IRAG1 Inositol 1,4,5-triphosphate receptor associated 1 in Homo sapiens [Q9Y6F6]

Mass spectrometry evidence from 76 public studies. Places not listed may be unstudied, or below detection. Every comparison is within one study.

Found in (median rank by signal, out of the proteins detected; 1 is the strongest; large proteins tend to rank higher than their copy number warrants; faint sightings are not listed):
  MRC-5 cells: no. 720 of 5900 (1 study)
  platelets: no. 600 of 3300 (6 studies, 440 to 2100)
  MRC-5 cells (Homo sapiens with Simian adenovirus Y25 with Severe acute respiratory syndrome coronavirus 2): no. 880 of 5900 (1 study)
  blood platelets: no. 600 of 2600 (4 studies, 390 to 790)
  colon submucosa/wall: no. 700 of 3000 (1 study)
  nasal mucosa: no. 800 of 4000 (1 study)
  infrarenal aorta: no. 750 of 2300 (1 study)
  blood serum: no. 600 of 1300 (1 study)
  tumor: no. 1400 of 6200 (1 study)
  mesangial cells: no. 1600 of 6800 (1 study)
  fibroblastic foci: no. 1100 of 2700 (1 study)
  peripheral blood mononuclear cells: no. 1700 of 6300 (3 studies, 740 to 4000)
  occipital artery: no. 1400 of 4200 (1 study)
  carotid atherosclerotic plaque: no. 1300 of 3000 (2 studies, 430 to 2100)
  femoral artery: no. 1400 of 3600 (1 study)
  temporal artery: no. 1600 of 4200 (1 study)
  mural thrombus: no. 1100 of 1700 (1 study)
  HFFF-TERT fibroblasts (Homo sapiens with Human betaherpesvirus 5): no. 2100 of 6200 (1 study)
  left atrium: no. 2100 of 5300 (1 study)
  thoracic aorta: no. 2500 of 6800 (1 study)
  blood: no. 1800 of 3400 (1 study)
  CD34+ bone marrow cells: no. 2000 of 4100 (1 study)
  valve interstitial cells: no. 2800 of 7600 (1 study)
  cardiac fibroblasts: no. 2100 of 3900 (1 study)
  fibroblasts (Homo sapiens with Murine respirovirus): no. 2900 of 7300 (1 study)
  HFF-1 cells: no. 3000 of 7200 (2 studies, 2600 to 3300)
  testis: no. 2800 of 5700 (1 study)
  white matter: no. 3100 of 6900 (1 study)
  breast tumor: no. 2100 of 3200 (1 study)
  hepatic stellate cells: no. 3100 of 6400 (1 study)
  urinary bladder: no. 2600 of 4600 (1 study)
  fibroblasts: no. 3300 of 7000 (2 studies, 2900 to 3700)
  frontal cortex: no. 2600 of 4100 (1 study)
  pancreatic tumor: no. 3700 of 8200 (2 studies, 2700 to 4600)
  synovial membrane: no. 3400 of 7000 (1 study)
  ileum: no. 2500 of 3500 (1 study)
  bile duct: no. 2800 of 4600 (1 study)
  pancreatic neuroendocrine neoplasm: no. 3500 of 7000 (1 study)
  CA1 region of hippocampus: no. 3100 of 5300 (1 study)
  hippocampus: no. 3100 of 5300 (1 study)
  coronary artery smooth muscle cells: no. 2800 of 4000 (1 study)
  colon mucosa: no. 3000 of 4600 (2 studies, 2600 to 3300)
  brain: no. 3300 of 5500 (2 studies, 2900 to 3600)
  peripheral blood leukemia cells: no. 3400 of 5800 (1 study)
  left ventricle: no. 3300 of 5000 (1 study)
  fibroblasts (Homo sapiens with Human betaherpesvirus 5): no. 3800 of 6900 (1 study)
  pancreatic stroma: no. 3400 of 5300 (1 study)
  HFFF2 cells: no. 3800 of 6700 (1 study)
  right atrium: no. 3400 of 5200 (2 studies, 3300 to 3600)
  prefrontal cortex: no. 4500 of 8500 (1 study)
  adrenal gland: no. 4100 of 6900 (2 studies)
  colorectal tumor: no. 5000 of 10000 (1 study)
  cerebral cortex: no. 3900 of 5600 (1 study)
  ovarian tumor: no. 4600 of 7300 (1 study)
  synovial fibroblasts: no. 4100 of 6000 (1 study)

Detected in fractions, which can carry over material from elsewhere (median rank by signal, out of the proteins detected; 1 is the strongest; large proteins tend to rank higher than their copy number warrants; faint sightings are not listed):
  blood plasma, extracellular vesicles: no. 690 of 2700 (2 studies, 590 to 790)

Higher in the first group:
  day 1 vs day 0 of neuronal differentiation, in H9 human embryonic stem cells differentiating into induced neurons by NGN2 induction: 1.6× (n=2)
  day 2 vs day 0 of neuronal differentiation, in H9 human embryonic stem cells differentiating into induced neurons by NGN2 induction: 2.4× (n=2)
  day 4 vs day 0 of neuronal differentiation, in H9 human embryonic stem cells differentiating into induced neurons by NGN2 induction: 2.1× (n=2)
  day 6 vs day 0 of neuronal differentiation, in H9 human embryonic stem cells differentiating into induced neurons by NGN2 induction: 2.4× (n=2); this study has 3 more such comparisons
  pro-fibrotic conditions (no bFGF, higher seeding density) vs control (bFGF), in decellularized extracellular matrix deposited by iPSC-derived cardiac fibroblasts: 5.6× (n=3)
  day 3 vs day 0 of neuronal induction, 2D culture, in human ReNcell neural stem cells differentiated into neurons: 4.3× (n=2)
  day 8 vs day 0 of neuronal induction, 2D culture, in human ReNcell neural stem cells differentiated into neurons: 5.1× (n=2)
  day 18 vs day 0 of neuronal induction, 2D culture, in human ReNcell neural stem cells differentiated into neurons: 4.7× (n=2)
  day 3 vs day 0 of neuronal induction, 3D culture, in human ReNcell neural stem cells differentiated into neurons: 5.9× (n=2); this study has 2 more such comparisons
  semantic dementia vs non-demented controls, in laser-microdissected grey matter of temporal cortex from human post-mortem brain: 1.7× (n=22)
  early-onset Alzheimer's disease vs age-matched cognitively unimpaired younger controls, in post-mortem middle temporal lobe grey matter from human donors: 1.7× (n=11)
  late-onset Alzheimer's disease vs age-matched cognitively unimpaired older controls, in post-mortem middle temporal lobe grey matter from human donors: 1.6× (n=31)
  aging vs control, in human WI-38 fibroblast cells: 4.4×

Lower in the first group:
  adrenocortical tumour vs normal adrenal tissue, in adrenal gland tissue from children: 2.7× (n=32)
  HCMV infection (48 h) vs mock, in wild-type cells, in human HFF-1 foreskin fibroblasts: 3.7× (n=4)
  HCMV infection (72 h) vs mock, in wild-type cells, in human HFF-1 foreskin fibroblasts: 4.6× (n=4)
  HCMV infection (48 h) vs mock, in ZAP knockout cells, in human HFF-1 foreskin fibroblasts: 2.6× (n=4)
  HCMV infection (72 h) vs mock, in ZAP knockout cells, in human HFF-1 foreskin fibroblasts: 6.5× (n=4)
  iPSC 201B7 vs parental dermal fibroblasts, in human induced pluripotent stem cells 201B7 vs human dermal fibroblasts HDF1388 in culture: quantified only in Fibroblasts (n=3)
  aneurysm tissue without thrombus vs control aorta, in infrarenal abdominal aorta tissue from human adults: 10× (n=5)
  hepatocellular carcinoma vs intrahepatic cholangiocarcinoma on normal liver, in fresh-frozen tumour tissue from patients with liver or bile duct cancers: 16× (n=6)
  10 µM TCBPA vs DMSO (8 days), in in vitro differentiated human SGBS adipocytes: 2× (n=4)

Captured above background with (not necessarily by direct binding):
  IFNAR1-TurboID vs Lyn11-GFP-TurboID, both with IFN-α2 for 20 min, in streptavidin pull-downs of biotinylated proteins from human MRC-5/hTERT lung fibroblasts expressing TurboID fusions: quantified only in IFNAR1 20 min (n=3)
  IFNAR1-TurboID vs Lyn11-GFP-TurboID, both with IFN-α2 for 60 min, in streptavidin pull-downs of biotinylated proteins from human MRC-5/hTERT lung fibroblasts expressing TurboID fusions: quantified only in IFNAR1 60 min (n=3)

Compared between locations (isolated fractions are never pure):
  hepatic stellate cells vs hepatocytes, in Homo sapiens: quantified only in Stellate cells (n=3)

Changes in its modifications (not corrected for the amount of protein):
  S180 phosphorylation (Q9Y6F6): CRP-XL (10 µg/ml, 5 min) vs resting, in washed blood platelets from healthy adult volunteers: 1.8× lower (n=5)
  S185 phosphorylation (Q9Y6F6): CRP-XL (10 µg/ml, 5 min) vs resting, in washed blood platelets from healthy adult volunteers: 1.7× lower (n=5)
  S189 phosphorylation (Q9Y6F6): 10% serum (10 min) vs untreated, in human cardiac myocytes (HCM) in culture: 3.3× higher (n=4)
  S218 phosphorylation (Q9Y6F6): 10% serum (10 min) vs untreated, in human cardiac myocytes (HCM) in culture: 18× lower (n=4)
  S320 phosphorylation (Q9Y6F6): CRP-XL (10 µg/ml, 5 min) vs resting, in washed blood platelets from healthy adult volunteers: 1.9× lower (n=5)
  S386 phosphorylation (Q9Y6F6): 2 µM rosiglitazone vs solvent control, in differentiated human SGBS adipocytes at day 12: 6.8× lower (n=4)
  S386 phosphorylation (Q9Y6F6): differentiated adipocytes (solvent) vs preadipocytes, in differentiated human SGBS adipocytes at day 12 vs human SGBS preadipocytes: 7.5× higher (n=4)
  S481 phosphorylation (Q9Y6F6): 10% serum (10 min) vs untreated, in human cardiac myocytes (HCM) in culture: 6.8× higher (n=4)
  S657 phosphorylation (Q9Y6F6): CRP-XL (10 µg/ml, 5 min) vs resting, in washed blood platelets from healthy adult volunteers: 3.1× higher (n=5)
  S689 phosphorylation (Q9Y6F6): 2 µM rosiglitazone vs solvent control, in differentiated human SGBS adipocytes at day 12: 12× lower (n=4)
  S689 phosphorylation (Q9Y6F6): differentiated adipocytes (solvent) vs preadipocytes, in differentiated human SGBS adipocytes at day 12 vs human SGBS preadipocytes: quantified only in solvent (n=4)